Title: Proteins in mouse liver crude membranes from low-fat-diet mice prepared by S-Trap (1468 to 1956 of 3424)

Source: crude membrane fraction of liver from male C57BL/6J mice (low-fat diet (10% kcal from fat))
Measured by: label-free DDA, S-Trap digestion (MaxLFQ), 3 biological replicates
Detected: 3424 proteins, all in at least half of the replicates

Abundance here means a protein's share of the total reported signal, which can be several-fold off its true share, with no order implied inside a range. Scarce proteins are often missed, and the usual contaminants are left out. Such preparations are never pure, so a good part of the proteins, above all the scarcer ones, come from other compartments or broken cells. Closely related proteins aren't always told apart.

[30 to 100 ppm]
Aacs | annotated in: cytoplasm and cytosol
Abhd3 | annotated in: membrane
Abhd6 | annotated in: late endosome membrane and lysosome
Acnat1 | annotated in: peroxisome
Acot3 | annotated in: peroxisome
Acp5 | annotated in: lysosome
Acp6 | annotated in: mitochondrion
Acsf3 | annotated in: mitochondrion
Acss3 | annotated in: mitochondrion
Acy1 | annotated in: cytoplasm
Adh4 | annotated in: cytoplasm
Adsl
Afg3l1 | annotated in: mitochondrion
Afg3l2 | annotated in: mitochondrion
Ahcyl1 | annotated in: endoplasmic reticulum and cytoplasm
Akr1b1 | annotated in: cytoplasm
Akr1e2 | annotated in: cytoplasm
Akt2 | annotated in: cytoplasm and nucleus
Alas1 | annotated in: mitochondrion
Alg5 | annotated in: endoplasmic reticulum
Amy2a5 | annotated in: secreted and extracellular space
Anxa11 | annotated in: cytoplasm and melanosome
Anxa3
Aox1 | annotated in: cytoplasm
Ap1g1 | annotated in: Golgi and cytoplasmic vesicle
Ap1m1 | annotated in: Golgi and cytoplasmic vesicle
Ap2a1 | annotated in: cell membrane and membrane
Apex1 | annotated in: nucleus and nucleolus
Apoa5 | annotated in: secreted and early endosome
Apoc4 | annotated in: secreted
Apoh | annotated in: secreted
Aprt | annotated in: cytoplasm
Aqp9 | annotated in: cell membrane and basolateral cell membrane
Arl6ip5 | annotated in: endoplasmic reticulum and cell membrane
Armc1 | annotated in: cytoplasm and mitochondrion
Arpc5l | annotated in: cytoplasm and cytoskeleton
Arsb | annotated in: lysosome and cell surface
Asah1 | annotated in: lysosome and secreted
Aspg
Atad1 | annotated in: mitochondrion and peroxisome
Atg3 | annotated in: cytoplasm
Atp13a1 | annotated in: endoplasmic reticulum
Atp6v1b2 | annotated in: apical cell membrane and melanosome
Atp6v1e1 | annotated in: apical cell membrane and cytoplasmic vesicle
Atp6v1g1 | annotated in: apical cell membrane
B4galnt1 | annotated in: Golgi
Bche | annotated in: secreted
Blvra | annotated in: cytoplasm and cytosol
Bnip3 | annotated in: mitochondrion
Bola1 | annotated in: mitochondrion
Bpgm
C4b | annotated in: secreted and cell surface
Ca5a | annotated in: mitochondrion
Capns1 | annotated in: cytoplasm and cell membrane
Cars1 | annotated in: cytoplasm
Cavin1 | annotated in: membrane and caveola
Cd1d1 | annotated in: cell membrane and endosome membrane
Cd38 | annotated in: membrane
Cd47 | annotated in: cell membrane
Cdipt | annotated in: endoplasmic reticulum and cell membrane
Cds2 | annotated in: endoplasmic reticulum
Cfh | annotated in: secreted
Cfl2 | annotated in: nucleus and cytoplasm
Cgn | annotated in: cell junction and tight junction
Chchd1 | annotated in: mitochondrion and nucleus
Chp1 | annotated in: nucleus and cytoplasm
Cisd3 | annotated in: mitochondrion
Ckb | annotated in: cytoplasm and cytosol
Ckmt2 | annotated in: mitochondrion
Clic1 | annotated in: nucleus and cytoplasm
Clint1 | annotated in: cytoplasm and perinuclear region
Clpb | annotated in: mitochondrion
Clptm1 | annotated in: membrane
Clu | annotated in: secreted and nucleus
Coa3 | annotated in: mitochondrion
Coa7 | annotated in: mitochondrion
Col4a2 | annotated in: secreted and extracellular space
Col6a2 | annotated in: secreted and extracellular space
Cops2 | annotated in: cytoplasm and nucleus
Cops4 | annotated in: cytoplasm and nucleus
Cops6 | annotated in: cytoplasm and nucleus
Coro1b | annotated in: cytoplasm and cytoskeleton
Coro1c | annotated in: cell membrane and cell projection
Cotl1 | annotated in: cytoplasm and cytoskeleton
Cox7b | annotated in: mitochondrion
Cp | annotated in: secreted
Cpne1 | annotated in: nucleus and cytoplasm
Cpq | annotated in: endoplasmic reticulum and Golgi
Creld1 | annotated in: membrane
Cryzl2
Csnk1a1 | annotated in: cytoplasm and cytoskeleton
Csnk2a1 | annotated in: nucleus
Csnk2b | annotated in: nucleus
Cttn | annotated in: cytoplasm and cytoskeleton
Cul2 | annotated in: nucleus
Cyp17a1 | annotated in: endoplasmic reticulum and microsome membrane
Cyp3a25 | annotated in: endoplasmic reticulum and microsome membrane
Dap
Dazap1 | annotated in: cytoplasm and nucleus
Dcaf11
Dcaf8 | annotated in: nucleus and cytoplasm
Dcakd
Dctn1 | annotated in: cytoplasm and cytoskeleton
Ddc
Ddi2 | annotated in: cytoplasm and cytosol
Ddx6 | annotated in: cytoplasm and p-body
Denr | annotated in: cytoplasm
Derl2 | annotated in: endoplasmic reticulum
Dgat1 | annotated in: endoplasmic reticulum
Dglucy | annotated in: mitochondrion
Dhx15 | annotated in: nucleus and nucleolus
Dnaja2 | annotated in: membrane
Dnm2 | annotated in: cytoplasm and cytoskeleton
Dpm1 | annotated in: endoplasmic reticulum
Dtd2 | annotated in: cytoplasm
Dync1i2 | annotated in: cytoplasm and cytoskeleton
Ece1 | annotated in: cell membrane
Eef1e1 | annotated in: cytoplasm and nucleus
Eefsec | annotated in: cytoplasm and nucleus
Eftud2 | annotated in: nucleus
Ehd1 | annotated in: recycling endosome membrane and early endosome membrane
Eif1ax | annotated in: cytoplasm
Eif2a
Eif3b | annotated in: cytoplasm and stress granule
Eif3h | annotated in: cytoplasm
Eif4b
Eif4e | annotated in: cytoplasm and p-body
Eif4g1 | annotated in: cytoplasm and nucleus
Eif5b | annotated in: cytoplasm
Emc1 | annotated in: endoplasmic reticulum
Emc2 | annotated in: endoplasmic reticulum
Emc3 | annotated in: endoplasmic reticulum
Emd | annotated in: nucleus
Eml2 | annotated in: cytoplasm and cytoskeleton
Endog | annotated in: mitochondrion
Eno3 | annotated in: cytoplasm
Enpp1 | annotated in: cell membrane and basolateral cell membrane
Epb41 | annotated in: nucleus and cytoplasm
Erlin2 | annotated in: endoplasmic reticulum
Ermp1 | annotated in: endoplasmic reticulum
Erp29 | annotated in: endoplasmic reticulum and melanosome
Esam | annotated in: cell junction and adherens junction
Eva1a | annotated in: endoplasmic reticulum and lysosome
Ewsr1 | annotated in: nucleus and cytoplasm
F2
Faf2 | annotated in: cytoplasm and lipid droplet
Fahd2a | annotated in: mitochondrion
FAM120A | annotated in: cytoplasm and cell membrane
Fam210a | annotated in: membrane and mitochondrion
Fbxo6 | annotated in: cytoplasm
Fcgr2 | annotated in: cell membrane and cytoplasm
Fcgrt | annotated in: cell membrane and endosome membrane
Fdxr | annotated in: mitochondrion
Fmo2 | annotated in: microsome membrane and endoplasmic reticulum
G3bp2 | annotated in: cytoplasm and stress granule
Gale
Galnt3 | annotated in: Golgi
Gars1 | annotated in: cytoplasm and mitochondrion
Gart
Gch1 | annotated in: cytoplasm and nucleus
Gda
Gdi1 | annotated in: cytoplasm and Golgi
Get3 | annotated in: cytoplasm and endoplasmic reticulum
Gfer | annotated in: mitochondrion
Gfm1 | annotated in: mitochondrion
Gfus
Gm2a | annotated in: lysosome
Gmfb
Gmppb | annotated in: cytoplasm
Gmps | annotated in: cytoplasm and cytosol
Gnas | annotated in: cell membrane
Gng12 | annotated in: cell membrane
Gnpnat1 | annotated in: Golgi and endosome membrane
Gpd1l | annotated in: cytoplasm
Gphn | annotated in: postsynaptic cell membrane and cell membrane
Gps1 | annotated in: cytoplasm and nucleus
Gsn | annotated in: cytoplasm and cytoskeleton
Gspt1
Gvin1 | annotated in: cytoplasm and cytosol
H2ac4 | annotated in: nucleus and chromosome
Hars1 | annotated in: cytoplasm
Hmga1 | annotated in: nucleus and chromosome
Hmgcs1 | annotated in: cytoplasm
Hmgn5 | annotated in: nucleus
Hmox2 | annotated in: microsome membrane and endoplasmic reticulum
Hnmt | annotated in: cytoplasm
Hp1bp3 | annotated in: nucleus and chromosome
Hpcal1 | annotated in: membrane
Hspg2 | annotated in: secreted and extracellular space
Hsph1 | annotated in: cytoplasm and nucleus
Htatip2 | annotated in: cytoplasm
Huwe1 | annotated in: cytoplasm and nucleus
Hykk | annotated in: cytoplasm
Ide | annotated in: cytoplasm and cytosol
Ido2
Igtp | annotated in: endoplasmic reticulum and cytoplasmic vesicle membrane
Ilk | annotated in: cell junction and focal adhesion
Ilvbl | annotated in: endoplasmic reticulum
Impa1 | annotated in: cytoplasm
Ipo4 | annotated in: cytoplasm and nucleus
Iscu | annotated in: mitochondrion
Itga1 | annotated in: membrane
Itgal | annotated in: cell membrane
Itih4 | annotated in: secreted
Itpa | annotated in: cytoplasm
Jagn1 | annotated in: endoplasmic reticulum
Kdsr | annotated in: endoplasmic reticulum
Khdrbs1 | annotated in: nucleus and cytoplasm
Khsrp | annotated in: nucleus and cytoplasm
Lars1 | annotated in: cytoplasm
Lclat1 | annotated in: endoplasmic reticulum
Ldah | annotated in: lipid droplet and endoplasmic reticulum
Ldhb | annotated in: cytoplasm and mitochondrion
Lgals3bp | annotated in: secreted and extracellular space
Lgmn | annotated in: lysosome
Lhpp | annotated in: cytoplasm and nucleus
Lima1 | annotated in: cytoplasm and cell junction
Lin7c | annotated in: cell membrane and basolateral cell membrane
Lmf1 | annotated in: endoplasmic reticulum
Lmf2 | annotated in: endoplasmic reticulum
Lmnb2 | annotated in: nucleus
Lpcat3 | annotated in: endoplasmic reticulum
Lpin2 | annotated in: nucleus and cytoplasm
Lpp | annotated in: nucleus and cytoplasm
Lrpap1 | annotated in: rough endoplasmic reticulum lumen and endoplasmic reticulum
Lsm4 | annotated in: nucleus
Lum | annotated in: secreted and extracellular space
Lyplal1 | annotated in: cytoplasm and cytosol
Lyrm4 | annotated in: mitochondrion and nucleus
M6pr | annotated in: lysosome
Maip1 | annotated in: mitochondrion
Maoa | annotated in: mitochondrion
Map2k1 | annotated in: cytoplasm and cytoskeleton
Mapk1 | annotated in: cytoplasm and cytoskeleton
Mat2a
Mbl2 | annotated in: secreted
Mcts1 | annotated in: cytoplasm
Mecr | annotated in: mitochondrion
Memo1
Metap1 | annotated in: cytoplasm
Metap2 | annotated in: cytoplasm
Mia2 | annotated in: endoplasmic reticulum
Mia3 | annotated in: endoplasmic reticulum
Micos10 | annotated in: mitochondrion
Micos13 | annotated in: mitochondrion
Mocs1
Mov10 | annotated in: cytoplasm and p-body
Mpdu1 | annotated in: membrane
Mpi | annotated in: cytoplasm
Mpv17 | annotated in: mitochondrion
Mrpl1 | annotated in: mitochondrion
Mrpl13 | annotated in: mitochondrion
Mrpl14 | annotated in: mitochondrion
Mrpl15 | annotated in: mitochondrion
Mrpl21 | annotated in: mitochondrion
Mrpl22 | annotated in: mitochondrion
Mrpl27 | annotated in: mitochondrion
Mrpl28 | annotated in: mitochondrion
Mrpl33 | annotated in: mitochondrion
Mrpl37 | annotated in: mitochondrion
Mrpl39 | annotated in: mitochondrion
Mrpl4 | annotated in: mitochondrion
Mrpl41 | annotated in: mitochondrion
Mrpl43 | annotated in: mitochondrion
Mrpl45 | annotated in: mitochondrion
Mrpl46 | annotated in: mitochondrion
Mrpl48 | annotated in: mitochondrion
Mrpl9 | annotated in: mitochondrion
Mrps11 | annotated in: mitochondrion
Mrps12 | annotated in: mitochondrion
Mrps15 | annotated in: mitochondrion
Mrps16 | annotated in: mitochondrion
Mrps17 | annotated in: mitochondrion
Mrps2 | annotated in: mitochondrion
Mrps21 | annotated in: mitochondrion
Mrps22 | annotated in: mitochondrion
Mrps23 | annotated in: mitochondrion
Mrps28 | annotated in: mitochondrion
Mrps31 | annotated in: mitochondrion
Mrps34 | annotated in: mitochondrion
Mrps35 | annotated in: mitochondrion
Mrps5 | annotated in: mitochondrion
Mrps6 | annotated in: mitochondrion
Mrps7 | annotated in: mitochondrion
Msn | annotated in: cell membrane and cytoplasm
mt-Nd2 | annotated in: mitochondrion
Mtap | annotated in: cytoplasm and nucleus
Mtfp1 | annotated in: mitochondrion
Mvk | annotated in: cytoplasm and peroxisome
Mycbp | annotated in: cytoplasm and nucleus
Myh10 | annotated in: cell projection and lamellipodium
Myh14
Myo6 | annotated in: Golgi and nucleus
Myom1 | annotated in: cytoplasm and myofibril
Naa50 | annotated in: cytoplasm and nucleus
Nadk
Naga | annotated in: lysosome
Nap1l1 | annotated in: nucleus and cytoplasm
Nap1l4 | annotated in: nucleus and cytoplasm
Napa | annotated in: cell membrane
Ndufab1 | annotated in: mitochondrion
Ndufaf4 | annotated in: mitochondrion and membrane
Nfs1 | annotated in: mitochondrion
Nfu1 | annotated in: mitochondrion and cytoplasm
Nme3 | annotated in: mitochondrion and cytoplasm
Nop58 | annotated in: nucleus and nucleolus
Npc2 | annotated in: secreted and endoplasmic reticulum
Npepl1
Nptn | annotated in: cell membrane and postsynaptic density
Nqo1 | annotated in: cytoplasm and cytosol
Nt5e | annotated in: cell membrane
Nucks1 | annotated in: nucleus and chromosome
Nudc | annotated in: cytoplasm and cytoskeleton
Nudt19 | annotated in: peroxisome
Opa3 | annotated in: mitochondrion
Otub1 | annotated in: cytoplasm
P01631 – Ig kappa chain V-II region 26-10
P03987 – Ig gamma-3 chain C region | annotated in: cell membrane and secreted
Pafah1b2 | annotated in: cytoplasm
Pafah2 | annotated in: cytoplasm and membrane
Pcmt1 | annotated in: cytoplasm and cytosol
Pcyt1a | annotated in: cytoplasm and cytosol
Pdap1
Pdcd5
Pdk2 | annotated in: mitochondrion
Pdlim1 | annotated in: cytoplasm and cytoskeleton
Pex11g | annotated in: peroxisome
Pex14 | annotated in: peroxisome
Pex5 | annotated in: cytoplasm and cytosol
Pfkfb1
Pfkl | annotated in: cytoplasm
Pfkm | annotated in: cytoplasm and cell projection
Phyhd1
Pi4ka | annotated in: cytoplasm and cell membrane
Pir | annotated in: nucleus and cytoplasm
Pitpnb | annotated in: Golgi and endoplasmic reticulum
Plbd1 | annotated in: lysosome
Plg | annotated in: secreted
Plin3 | annotated in: lipid droplet and endosome membrane
Pmpca | annotated in: mitochondrion
Pnpt1 | annotated in: cytoplasm and mitochondrion
Poldip2 | annotated in: mitochondrion and nucleus
Ppcs
Ppp1ca | annotated in: cytoplasm and nucleus
Ppp1cb | annotated in: cytoplasm and nucleus
Ppp1r7 | annotated in: nucleus
Prep | annotated in: cytoplasm
Prkag1
Prkar2a | annotated in: cytoplasm and cell membrane
Prpf8 | annotated in: nucleus
Prps2
Prpsap2
Prxl2b | annotated in: cytoplasm and cytosol
Psmd9
Psme3 | annotated in: nucleus and cytoplasm
Ptcd3 | annotated in: mitochondrion
Ptges2 | annotated in: Golgi and nucleus
Ptges3 | annotated in: cytoplasm
Ptpmt1 | annotated in: mitochondrion
Purb | annotated in: nucleus
Pvalb
Pycr3 | annotated in: cytoplasm
Pygb
Pym1 | annotated in: cytoplasm and nucleus
Q8WUR0 – Protein C19orf12 homolog | annotated in: mitochondrion and endoplasmic reticulum
Q9CYS6 – Uncharacterized protein C2orf72 homolog
Rab8a | annotated in: cell membrane and Golgi
Rab9a | annotated in: cell membrane and endoplasmic reticulum
Ralb | annotated in: cell membrane and midbody
Raly | annotated in: nucleus
Ranbp1
Rangap1 | annotated in: cytoplasm and nucleus
Rbbp4 | annotated in: nucleus and chromosome
Rbm10 | annotated in: nucleus
Rbm14 | annotated in: nucleus and nucleolus
Rbm8a | annotated in: nucleus and cytoplasm
Rbp4 | annotated in: secreted
Rbpms | annotated in: nucleus and cytoplasm
Rbpms2 | annotated in: cytoplasm and nucleus
Rdh13 | annotated in: mitochondrion
Reep3 | annotated in: endoplasmic reticulum
Rnaset2a | annotated in: secreted and lysosome
Rnpep | annotated in: secreted
Rras | annotated in: cell membrane
Rsu1
RTRAF | annotated in: nucleus and cytoplasm
Ruvbl1 | annotated in: nucleus and nucleoplasm
S100a6 | annotated in: nucleus and cytoplasm
S100a8 | annotated in: secreted and cytoplasm
Samhd1 | annotated in: nucleus and chromosome
Sar1a | annotated in: endoplasmic reticulum and Golgi
Sbds | annotated in: cytoplasm and nucleus
Scamp1 | annotated in: Golgi and recycling endosome membrane
Scarb1 | annotated in: cell membrane and membrane
Scfd1 | annotated in: cytoplasm and endoplasmic reticulum
Sco1 | annotated in: mitochondrion
Scrn3
Sdf2l1 | annotated in: endoplasmic reticulum
Sec13 | annotated in: cytoplasmic vesicle and copii-coated vesicle membrane
Sec62 | annotated in: endoplasmic reticulum
Selenoo | annotated in: mitochondrion
Sephs1 | annotated in: cell membrane and nucleus
Sepsecs | annotated in: cytoplasm
Septin2 | annotated in: cytoplasm and cytoskeleton
Septin4 | annotated in: cytoplasm and cell projection
Septin9 | annotated in: cytoplasm and cytoskeleton
Serpina3m | annotated in: secreted
Serpinb6 | annotated in: cytoplasm
Serping1 | annotated in: secreted
Sf3b2 | annotated in: nucleus
Sf3b3 | annotated in: nucleus
Sgk2 | annotated in: cytoplasm and nucleus
Slc22a27 | annotated in: cell membrane
Slc25a25 | annotated in: mitochondrion
Slc29a1 | annotated in: basolateral cell membrane and apical cell membrane
Slc31a1 | annotated in: cell membrane and early endosome membrane
Slc35d1 | annotated in: endoplasmic reticulum
Slc39a7 | annotated in: endoplasmic reticulum and Golgi
Slc3a2 | annotated in: apical cell membrane and cell membrane
Slc67a1 | annotated in: apical cell membrane
Slc6a12 | annotated in: basolateral cell membrane and cell membrane
Slco2b1 | annotated in: cell membrane and basal cell membrane
Slirp | annotated in: mitochondrion and nucleus
Smc1a | annotated in: nucleus and chromosome
Snap23 | annotated in: cell membrane and synapse
Snrnp70 | annotated in: nucleus and nucleoplasm
Snrpf | annotated in: cytoplasm and cytosol
Snu13 | annotated in: nucleus and nucleolus
Snx5 | annotated in: endosome and early endosome
Sorbs2 | annotated in: cytoplasm and perinuclear region
Sptbn1 | annotated in: cytoplasm and cytoskeleton
Srl | annotated in: sarcoplasmic reticulum lumen and sarcoplasmic reticulum membrane
Srm
Srp14 | annotated in: cytoplasm
Srp68 | annotated in: cytoplasm and nucleus
Srsf3 | annotated in: nucleus and cytoplasm
Ssb | annotated in: nucleus
Ssbp1 | annotated in: mitochondrion
Stbd1 | annotated in: preautophagosomal structure membrane and endoplasmic reticulum
Steap4 | annotated in: cell membrane and Golgi
Strap | annotated in: cytoplasm and nucleus
Sub1 | annotated in: nucleus
Surf1 | annotated in: mitochondrion
Sypl1 | annotated in: cytoplasmic vesicle membrane and melanosome
Tapbp | annotated in: endoplasmic reticulum
Tbca | annotated in: cytoplasm and cytoskeleton
Tbrg4 | annotated in: mitochondrion
Tcea1 | annotated in: nucleus
Tfrc | annotated in: cell membrane and melanosome
Thrsp | annotated in: nucleus and cytoplasm
Timm17b | annotated in: mitochondrion
Timm23 | annotated in: mitochondrion
Timm9 | annotated in: mitochondrion
Tjp1 | annotated in: cell membrane and cell junction
Tm6sf2 | annotated in: endoplasmic reticulum
Tmem109 | annotated in: nucleus and endoplasmic reticulum
Tmem135 | annotated in: mitochondrion and peroxisome
Tmem214 | annotated in: endoplasmic reticulum
Tmod3 | annotated in: cytoplasm and cytoskeleton
Tmpo | annotated in: nucleus and chromosome
Tmx1 | annotated in: endoplasmic reticulum and mitochondrion
Tnnc2
Tom1 | annotated in: cytoplasm and endosome membrane
Tomm22 | annotated in: mitochondrion
Tor1aip1 | annotated in: nucleus
Tra2b | annotated in: nucleus
Tram1 | annotated in: endoplasmic reticulum
Trim28 | annotated in: nucleus
Tsn | annotated in: cytoplasm and nucleus
Ttc36
Twf1 | annotated in: cytoplasm and cytoskeleton
Txndc17 | annotated in: cytoplasm
Ube2g2 | annotated in: endoplasmic reticulum and lipid droplet
Ube2k | annotated in: cytoplasm
Ube2m
Ubxn1 | annotated in: cytoplasm
Ubxn4 | annotated in: endoplasmic reticulum and nucleus
Ugt1a2 | annotated in: microsome and endoplasmic reticulum
Umps
Uqcr11 | annotated in: mitochondrion
Urod | annotated in: cytoplasm and cytosol
Uso1 | annotated in: cytoplasm and cytosol
Usp5 | annotated in: cytoplasm and stress granule
Usp9x | annotated in: cytoplasm and cytosol
Vnn1 | annotated in: cell membrane
Vps26a | annotated in: cytoplasm and endosome membrane
Vps29 | annotated in: cytoplasm and membrane
Vti1b | annotated in: early endosome membrane and late endosome membrane
Wbp2 | annotated in: cytoplasm and nucleus